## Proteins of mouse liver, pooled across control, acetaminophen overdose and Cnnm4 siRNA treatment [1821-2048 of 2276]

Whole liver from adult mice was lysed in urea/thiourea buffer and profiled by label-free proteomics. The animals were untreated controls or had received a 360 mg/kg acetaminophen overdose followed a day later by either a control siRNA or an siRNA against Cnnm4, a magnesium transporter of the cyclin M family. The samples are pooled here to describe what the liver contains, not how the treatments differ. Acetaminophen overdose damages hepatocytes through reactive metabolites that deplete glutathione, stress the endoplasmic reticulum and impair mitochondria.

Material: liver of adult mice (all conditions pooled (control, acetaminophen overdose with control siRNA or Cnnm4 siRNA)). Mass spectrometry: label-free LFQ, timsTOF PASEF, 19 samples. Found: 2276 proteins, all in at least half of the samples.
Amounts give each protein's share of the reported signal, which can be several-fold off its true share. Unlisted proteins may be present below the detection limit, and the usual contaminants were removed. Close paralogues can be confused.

Nt5c2 (Cytosolic purine 5'-nucleotidase): 46 ppm, seen in 13 of 19; Arfgef2/Arfgef1 (Brefeldin A-inhibited guanine nucleotide-exchange protein 2): 46 ppm, seen in 18 of 19; Hmgn5 (High mobility group nucleosome-binding domain-containing protein 5): 46 ppm, seen in 16 of 19; Lpgat1 (Acyl-CoA:lysophosphatidylglycerol acyltransferase 1): 46 ppm, seen in 17 of 19; Flii (Protein flightless-1 homolog): 46 ppm, seen in 17 of 19; Eif4a3 (Eukaryotic initiation factor 4A-III): 45 ppm, seen in 16 of 19; Glg1 (Golgi apparatus protein 1): 45 ppm, seen in 16 of 19; Tm9sf3 (Transmembrane 9 superfamily member 3): 45 ppm, seen in 18 of 19; Ogfr (Opioid growth factor receptor): 45 ppm, seen in 18 of 19; Lyz2 (Lysozyme C-2): 45 ppm, seen in 15 of 19; Map2k4 (Dual specificity mitogen-activated protein kinase kinase 4): 45 ppm, seen in 17 of 19; Eif3e (Eukaryotic translation initiation factor 3 subunit E): 45 ppm, seen in 17 of 19; Nploc4 (Nuclear protein localization protein 4 homolog): 45 ppm, seen in 18 of 19; Nln (Neurolysin, mitochondrial): 45 ppm, seen in 16 of 19.
Hnrnpul1 (Heterogeneous nuclear ribonucleoprotein U-like protein 1): 44 ppm, seen in 14 of 19; Uba5 (Ubiquitin-like modifier-activating enzyme 5): 44 ppm, seen in 15 of 19; Afdn (Afadin): 44 ppm, seen in 17 of 19; Smpdl3a (Cyclic GMP-AMP phosphodiesterase SMPDL3A): 44 ppm, seen in 18 of 19; Nfu1 (NFU1 iron-sulfur cluster scaffold homolog, mitochondrial): 44 ppm, seen in 17 of 19; Fnta (Protein farnesyltransferase/geranylgeranyltransferase type-1 subunit alpha): 44 ppm, seen in 14 of 19; Sar1a (Small COPII coat GTPase SAR1A): 44 ppm, seen in 14 of 19; Srsf5 (Serine/arginine-rich splicing factor 5): 44 ppm, seen in 12 of 19; Fkbp11 (Peptidyl-prolyl cis-trans isomerase FKBP11): 44 ppm, seen in 12 of 19; Tmlhe (Trimethyllysine dioxygenase, mitochondrial): 44 ppm, seen in 18 of 19; Tmx1 (Thioredoxin-related transmembrane protein 1): 44 ppm, seen in 15 of 19; Rpl13a (Large ribosomal subunit protein uL13): 44 ppm, seen in 15 of 19; Cavin2 (Caveolae-associated protein 2): 44 ppm, seen in 15 of 19; Fhip2a (FHF complex subunit HOOK interacting protein 2A): 44 ppm, seen in 15 of 19.
Agpat2 (1-acyl-sn-glycerol-3-phosphate acyltransferase beta): 44 ppm, seen in 12 of 19; Mix23 (Protein MIX23): 44 ppm, seen in 17 of 19; Hnmt (Histamine N-methyltransferase): 44 ppm, seen in 16 of 19; Slc26a1 (Sulfate anion transporter 1): 44 ppm, seen in 17 of 19; Mpo (Myeloperoxidase): 44 ppm, seen in 13 of 19; Gna13 (Guanine nucleotide-binding protein subunit alpha-13): 44 ppm, seen in 17 of 19; Mov10 (Putative helicase MOV-10): 44 ppm, seen in 14 of 19; Rbbp9 (Serine hydrolase RBBP9): 44 ppm, seen in 14 of 19; Cyp2c37 (Cytochrome P450 2C37): 43 ppm, seen in 15 of 19; Emilin1 (EMILIN-1): 43 ppm, seen in 16 of 19; Cops7a (COP9 signalosome complex subunit 7a): 43 ppm, seen in 18 of 19; Cd47 (Leukocyte surface antigen CD47): 43 ppm, seen in 11 of 19; Mtpn (Myotrophin): 43 ppm, seen in 16 of 19; Coq5 (2-methoxy-6-polyprenyl-1,4-benzoquinol methylase, mitochondrial): 43 ppm, seen in 18 of 19.
Abhd5 (1-acylglycerol-3-phosphate O-acyltransferase ABHD5): 43 ppm; Vwf (von Willebrand factor): 43 ppm, seen in 15 of 19; Tor1a (Torsin-1A): 43 ppm, seen in 11 of 19; U2surp (U2 snRNP-associated SURP motif-containing protein): 43 ppm, seen in 17 of 19; Sf1 (Splicing factor 1): 42 ppm, seen in 17 of 19; Ap2s1 (AP-2 complex subunit sigma): 42 ppm, seen in 12 of 19; Mia2 (Melanoma inhibitory activity protein 2): 42 ppm, seen in 18 of 19; Ndrg1 (Protein NDRG1): 42 ppm, seen in 13 of 19; Impa1 (Inositol monophosphatase 1): 42 ppm, seen in 13 of 19; Xpo1 (Exportin-1): 41 ppm, seen in 17 of 19; Fus (RNA-binding protein FUS): 41 ppm, seen in 16 of 19; Mrps31 (Small ribosomal subunit protein mS31): 41 ppm, seen in 14 of 19; Rangap1 (Ran GTPase-activating protein 1): 41 ppm, seen in 18 of 19; Nptn (Neuroplastin): 40 ppm, seen in 14 of 19.
Serpinb1a (Leukocyte elastase inhibitor A): 40 ppm, seen in 16 of 19; Cpsf7 (Cleavage and polyadenylation specificity factor subunit 7): 40 ppm, seen in 15 of 19; Eif4g2 (Eukaryotic translation initiation factor 4 gamma 2): 40 ppm, seen in 17 of 19; Efhd2 (EF-hand domain-containing protein D2): 40 ppm, seen in 15 of 19; Ubr4 (E3 ubiquitin-protein ligase UBR4): 40 ppm, seen in 17 of 19; Acot8 (Acyl-coenzyme A thioesterase 8): 40 ppm, seen in 12 of 19; Atad1 (Outer mitochondrial transmembrane helix translocase): 40 ppm, seen in 17 of 19; Mvk (Mevalonate kinase): 40 ppm, seen in 17 of 19; Pnkp (Bifunctional polynucleotide phosphatase/kinase): 40 ppm, seen in 16 of 19; Snrpb/Snrpn (Small nuclear ribonucleoprotein-associated protein B): 39 ppm, seen in 17 of 19; Cyp3a25 (Cytochrome P450 3A25): 39 ppm, seen in 15 of 19; Mocos (Molybdenum cofactor sulfurase): 39 ppm, seen in 17 of 19; Nrdc (Nardilysin): 39 ppm, seen in 17 of 19; Amfr (E3 ubiquitin-protein ligase AMFR): 38 ppm, seen in 13 of 19.
Hpgd (15-hydroxyprostaglandin dehydrogenase [NAD(+)]): 38 ppm, seen in 18 of 19; Rusf1 (RUS family member 1): 38 ppm, seen in 17 of 19; Cul3 (Cullin-3): 38 ppm, seen in 11 of 19; Sco1 (Protein SCO1 homolog, mitochondrial): 38 ppm, seen in 15 of 19; Col14a1 (Collagen alpha-1(XIV) chain): 38 ppm, seen in 17 of 19; Slc33a1 (Acetyl-coenzyme A transporter 1): 38 ppm, seen in 14 of 19; Ctsc (Dipeptidyl peptidase 1): 38 ppm, seen in 15 of 19; Smu1 (WD40 repeat-containing protein SMU1): 38 ppm, seen in 15 of 19; Prkaa1 (5'-AMP-activated protein kinase catalytic subunit alpha-1): 37 ppm, seen in 14 of 19; Mrps34 (Small ribosomal subunit protein mS34): 37 ppm, seen in 16 of 19; Psmg1 (Proteasome assembly chaperone 1): 37 ppm, seen in 16 of 19; Itga5 (Integrin alpha-5): 37 ppm, seen in 16 of 19; Dpm1 (Dolichol-phosphate mannosyltransferase subunit 1): 37 ppm, seen in 16 of 19; Ilvbl (2-hydroxyacyl-CoA lyase 2): 37 ppm, seen in 18 of 19.
Dync1li1 (Cytoplasmic dynein 1 light intermediate chain 1): 37 ppm, seen in 18 of 19; Mpdu1 (Mannose-P-dolichol utilization defect 1 protein): 37 ppm, seen in 17 of 19; Ublcp1 (Ubiquitin-like domain-containing CTD phosphatase 1): 37 ppm; Htra2 (Serine protease HTRA2, mitochondrial): 37 ppm, seen in 15 of 19; Msmo1 (Methylsterol monooxygenase 1): 37 ppm, seen in 17 of 19; Tjp1 (Tight junction protein 1): 36 ppm, seen in 14 of 19; Ctbp1 (C-terminal-binding protein 1): 36 ppm, seen in 17 of 19; Apoa5 (Apolipoprotein A-V): 36 ppm, seen in 17 of 19; Eif1ax/Eif1a (Eukaryotic translation initiation factor 1A, X-chromosomal): 36 ppm, seen in 11 of 19; Itga1 (Integrin alpha-1): 36 ppm, seen in 14 of 19; Ttll12 (Tubulin--tyrosine ligase-like protein 12): 36 ppm, seen in 17 of 19; Bgn (Biglycan): 36 ppm, seen in 16 of 19; Lypla2 (Acyl-protein thioesterase 2): 36 ppm, seen in 17 of 19; Mrps22 (Small ribosomal subunit protein mS22): 36 ppm, seen in 13 of 19.
Prkaca/Prkacb (cAMP-dependent protein kinase catalytic subunit alpha): 36 ppm; Alas1 (5-aminolevulinate synthase, non-specific, mitochondrial): 36 ppm, seen in 16 of 19; Hspbp1 (Hsp70-binding protein 1): 36 ppm, seen in 18 of 19; Cd2ap (CD2-associated protein): 36 ppm, seen in 16 of 19; Fdxr (NADPH:adrenodoxin oxidoreductase, mitochondrial): 36 ppm, seen in 18 of 19; Adprs (ADP-ribosylhydrolase ARH3): 36 ppm, seen in 17 of 19; Coq3 (Ubiquinone biosynthesis O-methyltransferase, mitochondrial): 36 ppm, seen in 12 of 19; Mcts1/Mcts2 (Malignant T-cell-amplified sequence 1): 36 ppm, seen in 16 of 19; Fkbp15 (FK506-binding protein 15): 36 ppm, seen in 18 of 19; F12 (Coagulation factor XII): 36 ppm, seen in 18 of 19; Timm8a1/Timm8a2 (Mitochondrial import inner membrane translocase subunit Tim8 A): 36 ppm, seen in 15 of 19; Cdc5l (Cell division cycle 5-like protein): 35 ppm, seen in 16 of 19; Dnm3 (Dynamin-3): 35 ppm, seen in 11 of 19; Denr (Density-regulated protein): 35 ppm, seen in 16 of 19.
Grb7 (Growth factor receptor-bound protein 7): 35 ppm, seen in 17 of 19; Tnpo1 (Transportin-1): 35 ppm, seen in 15 of 19; Clint1 (Clathrin interactor 1): 35 ppm, seen in 11 of 19; Osbpl11 (Oxysterol-binding protein-related protein 11): 35 ppm, seen in 16 of 19; Ahcyl1/Ahcyl2 (S-adenosylhomocysteine hydrolase-like protein 1): 35 ppm, seen in 13 of 19; Csnk2b (Casein kinase II subunit beta): 35 ppm, seen in 16 of 19; Xpnpep1 (Xaa-Pro aminopeptidase 1): 35 ppm, seen in 16 of 19; Tfam (Transcription factor A, mitochondrial): 35 ppm, seen in 12 of 19; Slc3a2 (Amino acid transporter heavy chain SLC3A2): 35 ppm, seen in 15 of 19; Pnpt1 (Polyribonucleotide nucleotidyltransferase 1, mitochondrial): 35 ppm, seen in 18 of 19; Srp14 (Signal recognition particle 14 kDa protein): 35 ppm, seen in 16 of 19; Cyp39a1 (24-hydroxycholesterol 7-alpha-hydroxylase): 35 ppm, seen in 14 of 19; Ptpn11 (Tyrosine-protein phosphatase non-receptor type 11): 34 ppm, seen in 14 of 19; Tmed5 (Transmembrane emp24 domain-containing protein 5): 34 ppm, seen in 11 of 19.
Mocs1 (Molybdenum cofactor biosynthesis protein 1): 34 ppm, seen in 18 of 19; Itgb2 (Integrin beta-2): 34 ppm, seen in 16 of 19; Hmox1 (Heme oxygenase 1): 34 ppm, seen in 16 of 19; Lum (Lumican): 34 ppm, seen in 18 of 19; Srsf4 (Serine/arginine-rich splicing factor 4): 34 ppm, seen in 13 of 19; Hnrnpdl (Heterogeneous nuclear ribonucleoprotein D-like): 34 ppm, seen in 12 of 19; Klkb1/F11 (Plasma kallikrein): 34 ppm, seen in 11 of 19; Esyt1 (Extended synaptotagmin-1): 34 ppm, seen in 14 of 19; Cyfip1/Cyfip2 (Cytoplasmic FMR1-interacting protein 1): 34 ppm, seen in 14 of 19; Ltf (Lactotransferrin): 33 ppm, seen in 16 of 19; Insr (Insulin receptor): 33 ppm, seen in 15 of 19; Sorbs2 (Sorbin and SH3 domain-containing protein 2): 33 ppm, seen in 16 of 19; Tollip (Toll-interacting protein): 33 ppm, seen in 15 of 19; Hnrnpll (Heterogeneous nuclear ribonucleoprotein L-like): 33 ppm, seen in 16 of 19.
Mlec (Malectin): 33 ppm, seen in 14 of 19; Isoc2b (Isochorismatase domain-containing protein 2B): 33 ppm, seen in 18 of 19; Tmx3 (Protein disulfide-isomerase TMX3): 33 ppm, seen in 16 of 19; Rhot1 (Mitochondrial Rho GTPase 1): 33 ppm, seen in 16 of 19; Afg3l1 (Mitochondrial inner membrane m-AAA protease component AFG3L1): 33 ppm, seen in 16 of 19; Chchd4 (Mitochondrial intermembrane space import and assembly protein 40): 33 ppm, seen in 14 of 19; Mpeg1 (Macrophage-expressed gene 1 protein): 32 ppm, seen in 14 of 19; Nat8 (N-acetyltransferase 8): 32 ppm, seen in 15 of 19; Ncbp1 (Nuclear cap-binding protein subunit 1): 32 ppm, seen in 15 of 19; Snrnp200 (U5 small nuclear ribonucleoprotein 200 kDa helicase): 32 ppm, seen in 15 of 19; Eif2b4 (Translation initiation factor eIF2B subunit delta): 32 ppm, seen in 16 of 19; Slc25a17 (Peroxisomal membrane protein PMP34): 32 ppm, seen in 17 of 19; Chordc1 (Cysteine and histidine-rich domain-containing protein 1): 32 ppm, seen in 15 of 19; Snx27 (Sorting nexin-27): 32 ppm, seen in 16 of 19.
Ca14 (Carbonic anhydrase 14): 32 ppm, seen in 14 of 19; Cyrib (CYFIP-related Rac1 interactor B): 32 ppm, seen in 15 of 19; C1s1/C1s2 (Complement C1s-1 subcomponent): 32 ppm, seen in 18 of 19; Afg3l2 (Mitochondrial inner membrane m-AAA protease component AFG3L2): 32 ppm, seen in 16 of 19; Casp8 (Caspase-8): 32 ppm, seen in 15 of 19; Mrpl23 (Large ribosomal subunit protein uL23m): 32 ppm, seen in 17 of 19; Tmem43 (Transmembrane protein 43): 32 ppm, seen in 15 of 19; Ldah (Lipid droplet-associated hydrolase): 31 ppm, seen in 17 of 19; Plxnb2 (Plexin-B2): 31 ppm, seen in 14 of 19; Mrpl3 (Large ribosomal subunit protein uL3m): 31 ppm, seen in 14 of 19; Slc67a1 (Solute carrier family 22 member 18): 31 ppm, seen in 12 of 19; Deptor (DEP domain-containing mTOR-interacting protein): 31 ppm, seen in 13 of 19; Ddrgk1 (DDRGK domain-containing protein 1): 31 ppm, seen in 14 of 19; Pals2 (Protein PALS2): 31 ppm, seen in 16 of 19.
Nhlrc3 (NHL repeat-containing protein 3): 31 ppm; Mrps25 (Small ribosomal subunit protein mS25): 31 ppm, seen in 13 of 19; Cutc (Copper homeostasis protein cutC homolog): 31 ppm, seen in 15 of 19; Ehd1 (EH domain-containing protein 1): 31 ppm, seen in 12 of 19; Ctsl (Procathepsin L): 30 ppm, seen in 13 of 19; Erlec1 (Endoplasmic reticulum lectin 1): 30 ppm, seen in 16 of 19; Nudt21 (Cleavage and polyadenylation specificity factor subunit 5): 30 ppm, seen in 12 of 19; Atxn2 (Ataxin-2): 30 ppm, seen in 15 of 19; Dhtkd1 (2-oxoadipate dehydrogenase complex component E1): 30 ppm, seen in 18 of 19; Mcu (Calcium uniporter protein, mitochondrial): 30 ppm, seen in 16 of 19; Cisd3 (CDGSH iron-sulfur domain-containing protein 3, mitochondrial): 30 ppm, seen in 11 of 19; Rsu1 (Ras suppressor protein 1): 30 ppm, seen in 10 of 19; Irgm1 (Immunity-related GTPase family M protein 1): 30 ppm, seen in 13 of 19; Tor1b (Torsin-1B): 30 ppm, seen in 15 of 19.
Prmt1 (Protein arginine N-methyltransferase 1): 30 ppm, seen in 11 of 19; Arhgef1 (Rho guanine nucleotide exchange factor 1): 30 ppm, seen in 18 of 19; Mpi (Mannose-6-phosphate isomerase): 30 ppm, seen in 18 of 19; Nif3l1 (NIF3-like protein 1): 30 ppm, seen in 17 of 19; Vac14 (Protein VAC14 homolog): 29 ppm, seen in 16 of 19; Jup (Junction plakoglobin): 29 ppm, seen in 16 of 19; Pea15 (Astrocytic phosphoprotein PEA-15): 29 ppm, seen in 17 of 19; Cd44 (CD44 antigen): 29 ppm, seen in 14 of 19; Fmo4 (Dimethylaniline monooxygenase [N-oxide-forming] 4): 29 ppm, seen in 14 of 19; Cxadr (Coxsackievirus and adenovirus receptor homolog): 29 ppm, seen in 11 of 19; Cbx3 (Chromobox protein homolog 3): 29 ppm, seen in 14 of 19; Kpna3 (Importin subunit alpha-4): 29 ppm, seen in 12 of 19; Ndufa7 (NADH dehydrogenase [ubiquinone] 1 alpha subcomplex subunit 7): 29 ppm, seen in 10 of 19; Sarnp (SAP domain-containing ribonucleoprotein): 29 ppm, seen in 10 of 19.
Col18a1 (Collagen alpha-1(XVIII) chain): 28 ppm, seen in 12 of 19; Maoa (Amine oxidase [flavin-containing] A): 28 ppm, seen in 14 of 19; Hmbs (Porphobilinogen deaminase): 28 ppm, seen in 16 of 19; Hcls1 (Hematopoietic lineage cell-specific protein): 28 ppm, seen in 14 of 19; Cgn (Cingulin): 28 ppm, seen in 13 of 19; Exoc4 (Exocyst complex component 4): 28 ppm, seen in 17 of 19; Slc25a23 (Mitochondrial adenyl nucleotide antiporter SLC25A23): 28 ppm, seen in 14 of 19; Nid1 (Nidogen-1): 28 ppm, seen in 14 of 19; Ifi211/Ifi205a/Mndal (Interferon-activable protein 211): 28 ppm, seen in 14 of 19; Ppox (Protoporphyrinogen oxidase): 28 ppm, seen in 14 of 19; Mtx1 (Metaxin-1): 28 ppm, seen in 17 of 19; Hmgb2 (High mobility group protein B2): 28 ppm, seen in 10 of 19; Elob (Elongin-B): 28 ppm, seen in 13 of 19; Abcf2 (ATP-binding cassette sub-family F member 2): 28 ppm, seen in 17 of 19.
Prxl2a (Peroxiredoxin-like 2A): 27 ppm, seen in 13 of 19; Galk2 (N-acetylgalactosamine kinase): 27 ppm, seen in 15 of 19; Ero1b (ERO1-like protein beta): 27 ppm, seen in 18 of 19; Ranbp3 (Ran-binding protein 3): 27 ppm, seen in 11 of 19; Map2k3 (Dual specificity mitogen-activated protein kinase kinase 3): 27 ppm, seen in 15 of 19; Inpp1 (Inositol polyphosphate 1-phosphatase): 27 ppm, seen in 17 of 19; Tiprl (TIP41-like protein): 27 ppm, seen in 15 of 19; Nedd4l (E3 ubiquitin-protein ligase NEDD4-like): 27 ppm, seen in 14 of 19; Dctn1 (Dynactin subunit 1): 27 ppm, seen in 14 of 19; Tmbim6 (Bax inhibitor 1): 27 ppm, seen in 14 of 19; Srr (Serine racemase): 27 ppm, seen in 12 of 19; Tmem176b (Transmembrane protein 176B): 27 ppm, seen in 15 of 19; Dennd10 (DENN domain-containing protein 10): 27 ppm, seen in 15 of 19; Tysnd1 (Peroxisomal leader peptide-processing protease): 26 ppm, seen in 16 of 19.
Stbd1 (Starch-binding domain-containing protein 1): 26 ppm, seen in 18 of 19; Psmb8 (Proteasome subunit beta type-8): 26 ppm, seen in 13 of 19; Prps2 (Ribose-phosphate pyrophosphokinase 2): 26 ppm, seen in 16 of 19; Cdo1 (Cysteine dioxygenase type 1): 26 ppm, seen in 11 of 19.